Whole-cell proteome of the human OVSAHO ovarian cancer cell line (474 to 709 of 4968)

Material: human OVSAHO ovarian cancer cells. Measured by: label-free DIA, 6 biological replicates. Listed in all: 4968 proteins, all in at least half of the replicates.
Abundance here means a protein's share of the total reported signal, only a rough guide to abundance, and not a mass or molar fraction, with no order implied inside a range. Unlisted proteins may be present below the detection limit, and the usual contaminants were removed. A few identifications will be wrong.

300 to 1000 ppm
{"gene_name": "ALDH18A1", "protein_id": "P54886", "name": "Delta-1-pyrroline-5-carboxylate synthase"}
{"gene_name": "ALDOC", "protein_id": "P09972", "name": "Fructose-bisphosphate aldolase C"}
{"gene_name": "ANP32B", "protein_id": "Q92688", "name": "Acidic leucine-rich nuclear phosphoprotein 32 family member B"}
{"gene_name": "ANXA4", "protein_id": "P09525", "name": "Annexin A4"}
{"gene_name": "APMAP", "protein_id": "Q9HDC9", "name": "Adipocyte plasma membrane-associated protein"}
{"gene_name": "ASNS", "protein_id": "P08243", "name": "Asparagine synthetase [glutamine-hydrolyzing]"}
{"gene_name": "ATP5PB", "protein_id": "P24539", "name": "ATP synthase peripheral stalk subunit b, mitochondrial"}
{"gene_name": "BCAP31", "protein_id": "P51572", "name": "B-cell receptor-associated protein 31"}
{"gene_name": "CALM1/CALM2/CALM3", "protein_id": "P0DP23", "name": "Calmodulin-1"}
{"gene_name": "CARS1", "protein_id": "P49589", "name": "Cysteine--tRNA ligase, cytoplasmic"}
{"gene_name": "CDK1", "protein_id": "P06493", "name": "Cyclin-dependent kinase 1"}
{"gene_name": "CRYZ", "protein_id": "Q08257", "name": "Quinone oxidoreductase"}
{"gene_name": "CTSB", "protein_id": "P07858", "name": "Cathepsin B"}
{"gene_name": "DBI", "protein_id": "P07108", "name": "Acyl-CoA-binding protein"}
{"gene_name": "DECR1", "protein_id": "Q16698", "name": "2,4-dienoyl-CoA reductase [(3E)-enoyl-CoA-producing], mitochondrial"}
{"gene_name": "DNPH1", "protein_id": "O43598", "name": "5-hydroxymethyl-dUMP N-hydrolase"}
{"gene_name": "EIF3K", "protein_id": "Q9UBQ5", "name": "Eukaryotic translation initiation factor 3 subunit K"}
{"gene_name": "ERP29", "protein_id": "P30040", "name": "Endoplasmic reticulum resident protein 29"}
{"gene_name": "FABP5", "protein_id": "Q01469", "name": "Fatty acid-binding protein 5"}
{"gene_name": "FASN", "protein_id": "P49327", "name": "Fatty acid synthase"}
{"gene_name": "FIS1", "protein_id": "Q9Y3D6", "name": "Mitochondrial fission 1 protein"}
{"gene_name": "G3BP1", "protein_id": "Q13283", "name": "Ras GTPase-activating protein-binding protein 1"}
{"gene_name": "GARS1", "protein_id": "P41250", "name": "Glycine--tRNA ligase"}
{"gene_name": "GSTM3", "protein_id": "P21266", "name": "Glutathione S-transferase Mu 3"}
{"gene_name": "H1-10", "protein_id": "Q92522", "name": "Histone H1.10"}
{"gene_name": "HNRNPR", "protein_id": "O43390", "name": "Heterogeneous nuclear ribonucleoprotein R"}
{"gene_name": "IQGAP1", "protein_id": "P46940", "name": "Ras GTPase-activating-like protein IQGAP1"}
{"gene_name": "KARS1", "protein_id": "Q15046", "name": "Lysine--tRNA ligase"}
{"gene_name": "KPNB1", "protein_id": "Q14974", "name": "Importin subunit beta-1"}
{"gene_name": "LAMP2", "protein_id": "P13473", "name": "Lysosome-associated membrane glycoprotein 2"}
{"gene_name": "LSM3", "protein_id": "P62310", "name": "U6 snRNA-associated Sm-like protein LSm3"}
{"gene_name": "MOGS", "protein_id": "Q13724", "name": "Mannosyl-oligosaccharide glucosidase"}
{"gene_name": "MYOF", "protein_id": "Q9NZM1", "name": "Myoferlin"}
{"gene_name": "NAXE", "protein_id": "Q8NCW5", "name": "NAD(P)H-hydrate epimerase"}
{"gene_name": "NDUFB11", "protein_id": "Q9NX14", "name": "NADH dehydrogenase [ubiquinone] 1 beta subcomplex subunit 11, mitochondrial"}
{"gene_name": "OTUB1", "protein_id": "Q96FW1", "name": "Ubiquitin thioesterase OTUB1"}
{"gene_name": "PAFAH1B2", "protein_id": "P68402", "name": "Platelet-activating factor acetylhydrolase IB subunit alpha2"}
{"gene_name": "PSMB1", "protein_id": "P20618", "name": "Proteasome subunit beta type-1"}
{"gene_name": "PSMC4", "protein_id": "P43686", "name": "26S proteasome regulatory subunit 6B"}
{"gene_name": "PTBP1", "protein_id": "P26599", "name": "Polypyrimidine tract-binding protein 1"}
{"gene_name": "PTGS1", "protein_id": "P23219", "name": "Prostaglandin G/H synthase 1"}
{"gene_name": "PUF60", "protein_id": "Q9UHX1", "name": "Poly(U)-binding-splicing factor PUF60"}
{"gene_name": "RABL6", "protein_id": "Q3YEC7", "name": "Rab-like protein 6"}
{"gene_name": "RAD23A", "protein_id": "P54725", "name": "UV excision repair protein RAD23 homolog A"}
{"gene_name": "RANBP1", "protein_id": "P43487", "name": "Ran-specific GTPase-activating protein"}
{"gene_name": "RCN1", "protein_id": "Q15293", "name": "Reticulocalbin-1"}
{"gene_name": "RNH1", "protein_id": "P13489", "name": "Ribonuclease inhibitor"}
{"gene_name": "RPL28", "protein_id": "P46779", "name": "Large ribosomal subunit protein eL28"}
{"gene_name": "RPLP2", "protein_id": "P05387", "name": "Large ribosomal subunit protein P2"}
{"gene_name": "RTN4", "protein_id": "Q9NQC3", "name": "Reticulon-4"}
{"gene_name": "SEC31A", "protein_id": "O94979", "name": "Protein transport protein Sec31A"}
{"gene_name": "SF3B1", "protein_id": "O75533", "name": "Splicing factor 3B subunit 1"}
{"gene_name": "SLC25A11", "protein_id": "Q02978", "name": "Mitochondrial 2-oxoglutarate/malate carrier protein"}
{"gene_name": "SNRNP70", "protein_id": "P08621", "name": "U1 small nuclear ribonucleoprotein 70 kDa"}
{"gene_name": "SYPL1", "protein_id": "Q16563", "name": "Synaptophysin-like protein 1"}
{"gene_name": "TAGLN", "protein_id": "Q01995", "name": "Transgelin"}
{"gene_name": "TBCB", "protein_id": "Q99426", "name": "Tubulin-folding cofactor B"}
{"gene_name": "TERF2IP", "protein_id": "Q9NYB0", "name": "Telomeric repeat-binding factor 2-interacting protein 1"}
{"gene_name": "TM9SF3", "protein_id": "Q9HD45", "name": "Transmembrane 9 superfamily member 3"}
{"gene_name": "UCHL5", "protein_id": "Q9Y5K5", "name": "Ubiquitin carboxyl-terminal hydrolase isozyme L5"}
{"gene_name": "UMPS", "protein_id": "P11172", "name": "Uridine 5'-monophosphate synthase"}
{"gene_name": "VPS26A", "protein_id": "O75436", "name": "Vacuolar protein sorting-associated protein 26A"}
{"gene_name": "YARS1", "protein_id": "P54577", "name": "Tyrosine--tRNA ligase, cytoplasmic"}
{"gene_name": "YWHAQ", "protein_id": "P27348", "name": "14-3-3 protein theta"}

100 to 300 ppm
{"gene": "AARS1", "protein_id": "P49588", "name": "Alanine--tRNA ligase, cytoplasmic"}
{"gene": "ACAA2", "protein_id": "P42765", "name": "3-ketoacyl-CoA thiolase, mitochondrial"}
{"gene": "ACO2", "protein_id": "Q99798", "name": "Aconitate hydratase, mitochondrial"}
{"gene": "ACTG1", "protein_id": "P63261", "name": "Actin, cytoplasmic 2"}
{"gene": "ACTN1", "protein_id": "P12814", "name": "Alpha-actinin-1"}
{"gene": "ACTR2", "protein_id": "P61160", "name": "Actin-related protein 2"}
{"gene": "ADK", "protein_id": "P55263", "name": "Adenosine kinase"}
{"gene": "ADSS2", "protein_id": "P30520", "name": "Adenylosuccinate synthetase isozyme 2"}
{"gene": "AHSA1", "protein_id": "O95433", "name": "Activator of 90 kDa heat shock protein ATPase homolog 1"}
{"gene": "AKR1A1", "protein_id": "P14550", "name": "Aldo-keto reductase family 1 member A1"}
{"gene": "ARCN1", "protein_id": "P48444", "name": "Coatomer subunit delta"}
{"gene": "ARF1", "protein_id": "P84077", "name": "ADP-ribosylation factor 1"}
{"gene": "ARF4", "protein_id": "P18085", "name": "ADP-ribosylation factor 4"}
{"gene": "ARHGAP1", "protein_id": "Q07960", "name": "Rho GTPase-activating protein 1"}
{"gene": "ARL3", "protein_id": "P36405", "name": "ADP-ribosylation factor-like protein 3"}
{"gene": "ARPC1B", "protein_id": "O15143", "name": "Actin-related protein 2/3 complex subunit 1B"}
{"gene": "ATP5MF", "protein_id": "P56134", "name": "ATP synthase F(0) complex subunit f, mitochondrial"}
{"gene": "ATP5MK", "protein_id": "Q96IX5", "name": "ATP synthase F(0) complex subunit k, mitochondrial"}
{"gene": "BOLA2", "protein_id": "Q9H3K6", "name": "BolA-like protein 2"}
{"gene": "C1QBP", "protein_id": "Q07021", "name": "Complement component 1 Q subcomponent-binding protein, mitochondrial"}
{"gene": "CAD", "protein_id": "P27708", "name": "Multifunctional protein CAD"}
{"gene": "CAPN1", "protein_id": "P07384", "name": "Calpain-1 catalytic subunit"}
{"gene": "CAPN2", "protein_id": "P17655", "name": "Calpain-2 catalytic subunit"}
{"gene": "CAST", "protein_id": "P20810", "name": "Calpastatin"}
{"gene": "CBS", "protein_id": "P35520", "name": "Cystathionine beta-synthase"}
{"gene": "CBX3", "protein_id": "Q13185", "name": "Chromobox protein homolog 3"}
{"gene": "CDC123", "protein_id": "O75794", "name": "Translation initiation factor eIF2 assembly protein"}
{"gene": "CDV3", "protein_id": "Q9UKY7", "name": "Protein CDV3 homolog"}
{"gene": "CKAP5", "protein_id": "Q14008", "name": "Cytoskeleton-associated protein 5"}
{"gene": "CLDN3", "protein_id": "O15551", "name": "Claudin-3"}
{"gene": "CLINT1", "protein_id": "Q14677", "name": "Clathrin interactor 1"}
{"gene": "CLTCL1/CLTC", "protein_id": "P53675", "name": "Clathrin heavy chain 2"}
{"gene": "COX5A", "protein_id": "P20674", "name": "Cytochrome c oxidase subunit 5A, mitochondrial"}
{"gene": "CTNND1", "protein_id": "O60716", "name": "Catenin delta-1"}
{"gene": "CTPS1", "protein_id": "P17812", "name": "CTP synthase 1"}
{"gene": "CTTN", "protein_id": "Q14247", "name": "Src substrate cortactin"}
{"gene": "DDAH2", "protein_id": "O95865", "name": "Putative hydrolase DDAH2"}
{"gene": "DDB1", "protein_id": "Q16531", "name": "DNA damage-binding protein 1"}
{"gene": "DDT", "protein_id": "P30046", "name": "D-dopachrome decarboxylase"}
{"gene": "DDX5", "protein_id": "P17844", "name": "Probable ATP-dependent RNA helicase DDX5"}
{"gene": "DDX54", "protein_id": "Q8TDD1", "name": "ATP-dependent RNA helicase DDX54"}
{"gene": "DDX6", "protein_id": "P26196", "name": "Probable ATP-dependent RNA helicase DDX6"}
{"gene": "DEK", "protein_id": "P35659", "name": "Protein DEK"}
{"gene": "DLD", "protein_id": "P09622", "name": "Dihydrolipoyl dehydrogenase, mitochondrial"}
{"gene": "DNAJB1", "protein_id": "P25685", "name": "DnaJ homolog subfamily B member 1"}
{"gene": "DNM1L", "protein_id": "O00429", "name": "Dynamin-1-like protein"}
{"gene": "DPY30", "protein_id": "Q9C005", "name": "Protein dpy-30 homolog"}
{"gene": "DPYSL5", "protein_id": "Q9BPU6", "name": "Dihydropyrimidinase-related protein 5"}
{"gene": "ECH1", "protein_id": "Q13011", "name": "Delta(3,5)-Delta(2,4)-dienoyl-CoA isomerase, mitochondrial"}
{"gene": "EIF2B4", "protein_id": "Q9UI10", "name": "Translation initiation factor eIF2B subunit delta"}
{"gene": "EIF3A", "protein_id": "Q14152", "name": "Eukaryotic translation initiation factor 3 subunit A"}
{"gene": "EIF3C", "protein_id": "Q99613", "name": "Eukaryotic translation initiation factor 3 subunit C"}
{"gene": "EIF3F", "protein_id": "O00303", "name": "Eukaryotic translation initiation factor 3 subunit F"}
{"gene": "EIF3G", "protein_id": "O75821", "name": "Eukaryotic translation initiation factor 3 subunit G"}
{"gene": "EIF4A2", "protein_id": "Q14240", "name": "Eukaryotic initiation factor 4A-II"}
{"gene": "EIF4G1", "protein_id": "Q04637", "name": "Eukaryotic translation initiation factor 4 gamma 1"}
{"gene": "ELAVL1", "protein_id": "Q15717", "name": "ELAV-like protein 1"}
{"gene": "EPHX1", "protein_id": "P07099", "name": "Epoxide hydrolase 1"}
{"gene": "EWSR1", "protein_id": "Q01844", "name": "RNA-binding protein EWS"}
{"gene": "FEN1", "protein_id": "P39748", "name": "Flap endonuclease 1"}
{"gene": "FKBP3", "protein_id": "Q00688", "name": "Peptidyl-prolyl cis-trans isomerase FKBP3"}
{"gene": "FKBP4", "protein_id": "Q02790", "name": "Peptidyl-prolyl cis-trans isomerase FKBP4"}
{"gene": "FLNB", "protein_id": "O75369", "name": "Filamin-B"}
{"gene": "FSCN1", "protein_id": "Q16658", "name": "Fascin"}
{"gene": "FUS", "protein_id": "P35637", "name": "RNA-binding protein FUS"}
{"gene": "GAR1", "protein_id": "Q9NY12", "name": "H/ACA ribonucleoprotein complex subunit 1"}
{"gene": "GCN1", "protein_id": "Q92616", "name": "Stalled ribosome sensor GCN1"}
{"gene": "GFM1", "protein_id": "Q96RP9", "name": "Elongation factor G, mitochondrial"}
{"gene": "GPX4", "protein_id": "P36969", "name": "Phospholipid hydroperoxide glutathione peroxidase GPX4"}
{"gene": "GSR", "protein_id": "P00390", "name": "Glutathione reductase, mitochondrial"}
{"gene": "GSTK1", "protein_id": "Q9Y2Q3", "name": "Glutathione S-transferase kappa 1"}
{"gene": "HADHA", "protein_id": "P40939", "name": "Trifunctional enzyme subunit alpha, mitochondrial"}
{"gene": "HK1", "protein_id": "P19367", "name": "Hexokinase-1"}
{"gene": "HLTF", "protein_id": "Q14527", "name": "Helicase-like transcription factor"}
{"gene": "HNRNPAB", "protein_id": "Q99729", "name": "Heterogeneous nuclear ribonucleoprotein A/B"}
{"gene": "HNRNPL", "protein_id": "P14866", "name": "Heterogeneous nuclear ribonucleoprotein L"}
{"gene": "HPRT1", "protein_id": "P00492", "name": "Hypoxanthine-guanine phosphoribosyltransferase"}
{"gene": "IARS2", "protein_id": "Q9NSE4", "name": "Isoleucine--tRNA ligase, mitochondrial"}
{"gene": "IDH2", "protein_id": "P48735", "name": "Isocitrate dehydrogenase [NADP], mitochondrial"}
{"gene": "IGF2BP3", "protein_id": "O00425", "name": "Insulin-like growth factor 2 mRNA-binding protein 3"}
{"gene": "IPO5", "protein_id": "O00410", "name": "Importin-5"}
{"gene": "KHSRP", "protein_id": "Q92945", "name": "Far upstream element-binding protein 2"}
{"gene": "KIF5B", "protein_id": "P33176", "name": "Kinesin-1 heavy chain"}
{"gene": "L1CAM", "protein_id": "P32004", "name": "Neural cell adhesion molecule L1"}
{"gene": "LAMA3", "protein_id": "Q16787", "name": "Laminin subunit alpha-3"}
{"gene": "LAP3", "protein_id": "P28838", "name": "Cytosol aminopeptidase"}
{"gene": "LARP1", "protein_id": "Q6PKG0", "name": "La-related protein 1"}
{"gene": "LRRC47", "protein_id": "Q8N1G4", "name": "Leucine-rich repeat-containing protein 47"}
{"gene": "MACROH2A2", "protein_id": "Q9P0M6", "name": "Core histone macro-H2A.2"}
{"gene": "MAPRE1", "protein_id": "Q15691", "name": "Microtubule-associated protein RP/EB family member 1"}
{"gene": "MARS1", "protein_id": "P56192", "name": "Methionine--tRNA ligase, cytoplasmic"}
{"gene": "MAT2A", "protein_id": "P31153", "name": "S-adenosylmethionine synthase isoform type-2"}
{"gene": "MCTS1", "protein_id": "Q9ULC4", "name": "Malignant T-cell-amplified sequence 1"}
{"gene": "MEST", "protein_id": "Q5EB52", "name": "Mesoderm-specific transcript homolog protein"}
{"gene": "MKI67", "protein_id": "P46013", "name": "Proliferation marker protein Ki-67"}
{"gene": "MTPN", "protein_id": "P58546", "name": "Myotrophin"}
{"gene": "MUC1", "protein_id": "P15941", "name": "Mucin-1"}
{"gene": "MYG1", "protein_id": "Q9HB07", "name": "MYG1 exonuclease"}
{"gene": "MYO6", "protein_id": "Q9UM54", "name": "Unconventional myosin-VI"}
{"gene": "NDUFB9", "protein_id": "Q9Y6M9", "name": "NADH dehydrogenase [ubiquinone] 1 beta subcomplex subunit 9"}
{"gene": "NHP2", "protein_id": "Q9NX24", "name": "H/ACA ribonucleoprotein complex subunit 2"}
{"gene": "NOP2", "protein_id": "P46087", "name": "28S rRNA (cytosine(4447)-C(5))-methyltransferase"}
{"gene": "NUMA1", "protein_id": "Q14980", "name": "Nuclear mitotic apparatus protein 1"}
{"gene": "PAICS", "protein_id": "P22234", "name": "Bifunctional phosphoribosylaminoimidazole carboxylase/phosphoribosylaminoimidazole succinocarboxamide synthetase"}
{"gene": "PAK2", "protein_id": "Q13177", "name": "Serine/threonine-protein kinase PAK 2"}
{"gene": "PDCD4", "protein_id": "Q53EL6", "name": "Programmed cell death protein 4"}
{"gene": "PDCD5", "protein_id": "O14737", "name": "Programmed cell death protein 5"}
{"gene": "PDCD6", "protein_id": "O75340", "name": "Programmed cell death protein 6"}
{"gene": "PDCD6IP", "protein_id": "Q8WUM4", "name": "Programmed cell death 6-interacting protein"}
{"gene": "PEPD", "protein_id": "P12955", "name": "Xaa-Pro dipeptidase"}
{"gene": "PFKP", "protein_id": "Q01813", "name": "ATP-dependent 6-phosphofructokinase, platelet type"}
{"gene": "PGM1", "protein_id": "P36871", "name": "Phosphoglucomutase-1"}
{"gene": "PIP4K2C", "protein_id": "Q8TBX8", "name": "Phosphatidylinositol 5-phosphate 4-kinase type-2 gamma"}
{"gene": "PLEC", "protein_id": "Q15149", "name": "Plectin"}
{"gene": "PLP2", "protein_id": "Q04941", "name": "Proteolipid protein 2"}
{"gene": "PNPLA6", "protein_id": "Q8IY17", "name": "Patatin-like phospholipase domain-containing protein 6"}
{"gene": "PPIF", "protein_id": "P30405", "name": "Peptidyl-prolyl cis-trans isomerase F, mitochondrial"}
{"gene": "PPP1CC/PPP1CA/PPP1CB", "protein_id": "P36873", "name": "Serine/threonine-protein phosphatase PP1-gamma catalytic subunit"}
{"gene": "PQBP1", "protein_id": "O60828", "name": "Polyglutamine-binding protein 1"}
{"gene": "PRKAR1A", "protein_id": "P10644", "name": "cAMP-dependent protein kinase type I-alpha regulatory subunit"}
{"gene": "PRPF19", "protein_id": "Q9UMS4", "name": "Pre-mRNA-processing factor 19"}
{"gene": "PSMA5", "protein_id": "P28066", "name": "Proteasome subunit alpha type-5"}
{"gene": "PSMB6", "protein_id": "P28072", "name": "Proteasome subunit beta type-6"}
{"gene": "PSMB7", "protein_id": "Q99436", "name": "Proteasome subunit beta type-7"}
{"gene": "PSMD1", "protein_id": "Q99460", "name": "26S proteasome non-ATPase regulatory subunit 1"}
{"gene": "PSMD2", "protein_id": "Q13200", "name": "26S proteasome non-ATPase regulatory subunit 2"}
{"gene": "PSMD8", "protein_id": "P48556", "name": "26S proteasome non-ATPase regulatory subunit 8"}
{"gene": "PTK2", "protein_id": "Q05397", "name": "Focal adhesion kinase 1"}
{"gene": "PYCR1", "protein_id": "P32322", "name": "Pyrroline-5-carboxylate reductase 1, mitochondrial"}
{"gene": "PYGB", "protein_id": "P11216", "name": "Glycogen phosphorylase, brain form"}
{"gene": "RAB3D", "protein_id": "O95716", "name": "Ras-related protein Rab-3D"}
{"gene": "RBM12", "protein_id": "Q9NTZ6", "name": "RNA-binding protein 12"}
{"gene": "RBM14", "protein_id": "Q96PK6", "name": "RNA-binding protein 14"}
{"gene": "RBM4B/RBM4", "protein_id": "Q9BQ04", "name": "RNA-binding protein 4B"}
{"gene": "RDH14", "protein_id": "Q9HBH5", "name": "Retinol dehydrogenase 14"}
{"gene": "RHOC/RHOA", "protein_id": "P08134", "name": "Rho-related GTP-binding protein RhoC"}
{"gene": "RPL32", "protein_id": "P62910", "name": "Large ribosomal subunit protein eL32"}
{"gene": "RPS20", "protein_id": "P60866", "name": "Small ribosomal subunit protein uS10"}
{"gene": "RPS29", "protein_id": "P62273", "name": "Small ribosomal subunit protein uS14"}
{"gene": "RRBP1", "protein_id": "Q9P2E9", "name": "Ribosome-binding protein 1"}
{"gene": "SAR1A", "protein_id": "Q9NR31", "name": "Small COPII coat GTPase SAR1A"}
{"gene": "SARNP", "protein_id": "P82979", "name": "SAP domain-containing ribonucleoprotein"}
{"gene": "SEC22B", "protein_id": "O75396", "name": "Vesicle-trafficking protein SEC22b"}
{"gene": "SEC61A1", "protein_id": "P61619", "name": "Protein transport protein Sec61 subunit alpha isoform 1"}
{"gene": "SEPTIN2", "protein_id": "Q15019", "name": "Septin-2"}
{"gene": "SERPINB6", "protein_id": "P35237", "name": "Serpin B6"}
{"gene": "SET", "protein_id": "Q01105", "name": "Protein SET"}
{"gene": "SF3B2", "protein_id": "Q13435", "name": "Splicing factor 3B subunit 2"}
{"gene": "SLC25A13", "protein_id": "Q9UJS0", "name": "Electrogenic aspartate/glutamate antiporter SLC25A13, mitochondrial"}
{"gene": "SNRPD1", "protein_id": "P62314", "name": "Small nuclear ribonucleoprotein Sm D1"}
{"gene": "SRP14", "protein_id": "P37108", "name": "Signal recognition particle 14 kDa protein"}
{"gene": "SSR4", "protein_id": "P51571", "name": "Translocon-associated protein subunit delta"}
{"gene": "SYNCRIP", "protein_id": "O60506", "name": "Heterogeneous nuclear ribonucleoprotein Q"}
{"gene": "TARS1", "protein_id": "P26639", "name": "Threonine--tRNA ligase 1, cytoplasmic"}
{"gene": "TFG", "protein_id": "Q92734", "name": "Protein TFG"}
{"gene": "TIA1/TIAL1", "protein_id": "P31483", "name": "Cytotoxic granule associated RNA binding protein TIA1"}
{"gene": "TM9SF4", "protein_id": "Q92544", "name": "Transmembrane 9 superfamily member 4"}
{"gene": "TMEM109", "protein_id": "Q9BVC6", "name": "Voltage-gated monoatomic cation channel TMEM109"}
{"gene": "TMEM167A", "protein_id": "Q8TBQ9", "name": "Protein kish-A"}
{"gene": "TNPO1", "protein_id": "Q92973", "name": "Transportin-1"}
{"gene": "TOP1", "protein_id": "P11387", "name": "DNA topoisomerase 1"}
{"gene": "TPM3", "protein_id": "P06753", "name": "Tropomyosin alpha-3 chain"}
{"gene": "TXNDC5", "protein_id": "Q8NBS9", "name": "Thioredoxin domain-containing protein 5"}
{"gene": "U2AF2", "protein_id": "P26368", "name": "Splicing factor U2AF 65 kDa subunit"}
{"gene": "UBE2I", "protein_id": "P63279", "name": "SUMO-conjugating enzyme UBC9"}
{"gene": "UBL5", "protein_id": "Q9BZL1", "name": "Ubiquitin-like protein 5"}
{"gene": "UQCRC2", "protein_id": "P22695", "name": "Cytochrome b-c1 complex subunit 2, mitochondrial"}
{"gene": "UQCRFS1", "protein_id": "P47985", "name": "Cytochrome b-c1 complex subunit Rieske, mitochondrial"}
{"gene": "USP5", "protein_id": "P45974", "name": "Ubiquitin carboxyl-terminal hydrolase 5"}
{"gene": "VARS1", "protein_id": "P26640", "name": "Valine--tRNA ligase"}
{"gene": "VAT1", "protein_id": "Q99536", "name": "Synaptic vesicle membrane protein VAT-1 homolog"}
{"gene": "VDAC3", "protein_id": "Q9Y277", "name": "Non-selective voltage-gated ion channel VDAC3"}